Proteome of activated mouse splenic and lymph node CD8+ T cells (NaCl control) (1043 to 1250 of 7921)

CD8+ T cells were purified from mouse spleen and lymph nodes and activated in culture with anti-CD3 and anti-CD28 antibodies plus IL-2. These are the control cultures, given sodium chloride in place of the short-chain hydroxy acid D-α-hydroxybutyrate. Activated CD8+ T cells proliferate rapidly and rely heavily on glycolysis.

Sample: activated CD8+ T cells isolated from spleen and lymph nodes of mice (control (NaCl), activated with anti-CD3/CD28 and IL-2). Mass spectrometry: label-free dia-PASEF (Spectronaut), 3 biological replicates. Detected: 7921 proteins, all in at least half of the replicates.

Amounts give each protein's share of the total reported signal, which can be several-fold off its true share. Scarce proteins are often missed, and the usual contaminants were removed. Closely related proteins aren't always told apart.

rank	gene	accession	amount (%)
1043	Cops8	Q8VBV7	0.02
1044	Apobec3	Q99J72	0.02
1045	Cherp	G5E8I8	0.02
1046	Txndc5	Q91W90	0.02
1047	Tbca	P48428	0.02
1048	Safb2	Q80YR5	0.02
1049	Tagln3	Q9R1Q8	0.02
1050	Ehd1	Q9WVK4	0.02
1051	Hcfc1	Q61191	0.02
1052	Phpt1	Q9DAK9	0.02
1053	Dnajb1	Q9QYJ3	0.02
1054	Dnajb11	Q99KV1	0.02
1055	Srp72	F8VQC1	0.02
1056	Arpc5l	Q9D898	0.02
1057	Nxf1	Q99JX7	0.02
1058	Stk25	Q9Z2W1	0.02
1059	Sec61g	P60060	0.02
1060	Mbd3	Q9Z2D8	0.02
1061	Cdk11b	P24788	0.02
1062	Smu1	Q3UKJ7	0.02
1063	Bcas2	Q9D287	0.02
1064	Anxa5	P48036	0.02
1065	Rexo2	Q78KL9	0.019
1066	Nol11	Q8BJW5	0.019
1067	Zc3hav1	D3Z5I1	0.019
1068	Itgb2	P11835	0.019
1069	Pld3	O35405	0.019
1070	Copb1	Q9JIF7	0.019
1071	Arglu1	Q3UL36	0.019
1072	Rrp12	Q6P5B0	0.019
1073	Me2	Q99KE1	0.019
1074	Suclg2	Q9Z2I8	0.019
1075	Naa20	P61600	0.019
1076	Gpx1	P11352	0.019
1077	Srpk1	O70551	0.019
1078	Abi1	Q8CBW3	0.019
1079	H2ax	P27661	0.019
1080	Gorasp2	Q99JX3	0.019
1081	Higd1a	Q9JLR9	0.019
1082	Prpsap1	B1AT82	0.019
1083	Xpnpep1	Q3UE92	0.019
1084	Top2b	Q64511	0.019
1085	Asns	Q61024	0.019
1086	Sash3	Q8K352	0.019
1087	Nudt21	Q9CQF3	0.019
1088	Zfyve16	Q80U44	0.019
1089	Rfc5	Q9D0F6	0.019
1090	Smarca4	Q3TKT4	0.019
1091	Fh	P97807	0.019
1092	Elmo1	Q8BPU7	0.019
1093	Tyms	P07607	0.019
1094	Gsto1	O09131	0.019
1095	Rnf114	Q9ET26	0.019
1096	Skic8	Q9ERF3	0.019
1097	Usp7	F8VPX1	0.019
1098	Rsu1	Q01730	0.019
1099	Mrps9	Q9D7N3	0.019
1100	Rnpep	Q8VCT3	0.019
1101	Glo1	Q9CPU0	0.019
1102	Copa	Q8CIE6	0.019
1103	Sms	P97355	0.019
1104	Sart1	Q9Z315	0.019
1105	Exosc4	Q921I9	0.019
1106	Sucla2	Q3U6C7	0.019
1107	Atox1	O08997	0.019
1108	Ncbp2	Q9CQ49	0.019
1109	Gps1	G3UXW9	0.019
1110	Gtf2f1	Q3THK3	0.019
1111	Vps29	Q9QZ88	0.019
1112	Utp6	Q8VCY6	0.019
1113	Dnajc2	P54103	0.019
1114	Rab10	P61027	0.019
1115	Psmg1	Q9JK23	0.019
1116	Dstn	Q9R0P5	0.019
1117	Themis	Q8BGW0	0.019
1118	Txlna	Q6PAM1	0.018
1119	Bms1	Q6PGF5	0.018
1120	Rab6a	P35279	0.018
1121	Naa15	G3X8Y3	0.018
1122	Paf1	Q8K2T8	0.018
1123	Sf3b5	Q923D4	0.018
1124	Ngdn	Q9DB96	0.018
1125	Stk26	Q99JT2	0.018
1126	Clta	B1AWE0	0.018
1127	Psmg3	Q9CZH3	0.018
1128	Cops4	O88544	0.018
1129	Capza2	P47754	0.018
1130	Esf1	Q3V1V3	0.018
1131	Pdcd6	P12815	0.018
1132	Atxn10	P28658	0.018
1133	Polr2b	Q8CFI7	0.018
1134	Gfm1	Q8K0D5	0.018
1135	Hdgfl2	Q3UMU9	0.018
1136	H2-D1	P01899	0.018
1137	Ddx56	Q9D0R4	0.018
1138	Tial1	P70318	0.018
1139	Snrnp40	Q6PE01	0.018
1140	Rrp1b	Q91YK2	0.018
1141	H1-3	P43277	0.018
1142	Tmed5	Q9CXE7	0.018
1143	Heatr3	Q8BQM4	0.018
1144	Atp6v1a	P50516	0.018
1145	Mfap1a/Mfap1b	C0HKD8	0.018
1146	Ube2v1	Q9CZY3	0.018
1147	Utp20	E9QK83	0.018
1148	Lag3	Q61790	0.018
1149	Myh11	O08638	0.018
1150	Phf6	Q9D4J7	0.018
1151	Ndufs1	Q91VD9	0.018
1152	Gspt2	Q149F3	0.018
1153	Kcnab2	P62482	0.018
1154	Ogt	Q8CGY8	0.018
1155	Timm8b	P62077	0.018
1156	Lrrc47	Q505F5	0.018
1157	Macroh2a1	Q9QZQ8	0.018
1158	Lasp1	Q61792	0.018
1159	Cbx1	P83917	0.018
1160	Lsm1	Q8VC85	0.018
1161	Smndc1	Q8BGT7	0.018
1162	Nsf	P46460	0.018
1163	Ctsb	P10605	0.018
1164	Nup43	P59235	0.018
1165	Arhgef2	Q60875	0.018
1166	Twf2	Q9Z0P5	0.018
1167	Llph	Q9D945	0.018
1168	Ciapin1	Q8WTY4	0.018
1169	Mtco2	P00405	0.018
1170	Samhd1	Q60710	0.017
1171	Noc3l	Q8VI84	0.017
1172	Sptbn1	Q62261	0.017
1173	Swi5	A0A0A0MQ99	0.017
1174	Far1	Q922J9	0.017
1175	Phf19	Q9CXG9	0.017
1176	Rcl1	Q9JJT0	0.017
1177	Eea1	Q8BL66	0.017
1178	Fdps	Q920E5	0.017
1179	Lrrc59	Q922Q8	0.017
1180	Cebpz	A0A0R4J046	0.017
1181	Crlf3	Q9Z2L7	0.017
1182	Setd3	Q91WC0	0.017
1183	Acads	Q07417	0.017
1184	Gtf2i	Q3UHU8	0.017
1185	Msi2	Q920Q6	0.017
1186	Sumo1	P63166	0.017
1187	Lap3	Q9CPY7	0.017
1188	Fam98a	Q3TJZ6	0.017
1189	Ap1m1	P35585	0.017
1190	Polr1c	P52432	0.017
1191	Rbmxl1	Q91VM5	0.017
1192	Gsr	P47791	0.017
1193	Sp100	Q8C405	0.017
1194	Ssr1	Q9CY50	0.017
1195	Vrk1	Q80X41	0.017
1196	Gigyf2	Q6Y7W8	0.017
1197	Lca5	Q80ST9	0.017
1198	Dis3	Q9CSH3	0.017
1199	Pym1	Q8CHP5	0.017
1200	Sfxn1	Q99JR1	0.017
1201	Apbb1ip	Q8R5A3	0.017
1202	Uqcrfs1	Q9CR68	0.017
1203	Cbx5	Q61686	0.017
1204	Nsa2	Q9CR47	0.017
1205	Glipr2	Q9CYL5	0.017
1206	Dnajc7	Q9QYI3	0.017
1207	Ndufaf2	Q59J78	0.017
1208	Sympk	Q80X82	0.017
1209	Gm17949	A0A1B0GRV7	0.017
1210	Heatr1	G3X9B1	0.017
1211	Mat2b	Q99LB6	0.017
1212	Rab1a	P62821	0.017
1213	Smc4	Q8CG47	0.017
1214	Srpk2	A0A0R4J124	0.017
1215	Tubb3	Q9ERD7	0.017
1216	Ppp6r1	Q7TSI3	0.016
1217	Vps35	Q9EQH3	0.016
1218	Cdc5l	Q6A068	0.016
1219	Mtatp8	P03930	0.016
1220	Sec23b	Q9D662	0.016
1221	Polr2e	Q80UW8	0.016
1222	Gtf2f2	Q8R0A0	0.016
1223	Gfus	P23591	0.016
1224	Hdac1	O09106	0.016
1225	Acsl4	Q9QUJ7	0.016
1226	Smc3	Q9CW03	0.016
1227	Srsf5	O35326	0.016
1228	Srsf6	Q3TWW8	0.016
1229	Btf3l4	Q9CQH7	0.016
1230	Cluh	Q5SW19	0.016
1231	Lnpep	Q8C129	0.016
1232	Fis1	Q9CQ92	0.016
1233	Faim	Q9WUD8	0.016
1234	Nup155	Q99P88	0.016
1235	Rap1gds1	E9Q912	0.016
1236	Zpr1	Q62384	0.016
1237	Gnpnat1	Q9JK38	0.016
1238	Klhdc4	G3X961	0.016
1239	Erp44	Q9D1Q6	0.016
1240	Ncapg	E9PWG6	0.016
1241	Phyhip	Q8K0S0	0.016
1242	Nfkb2	Q9WTK5	0.016
1243	Ptbp3	G3UXA6	0.016
1244	Vapa	Q9WV55	0.016
1245	Msh2	P43247	0.016
1246	Rilpl2	Q99LE1	0.016
1247	Ppih	Q9D868	0.016
1248	Mical1	Q8VDP3	0.016
1249	Ddx23	D3Z0M9	0.016
1250	Pgm1	Q9D0F9	0.016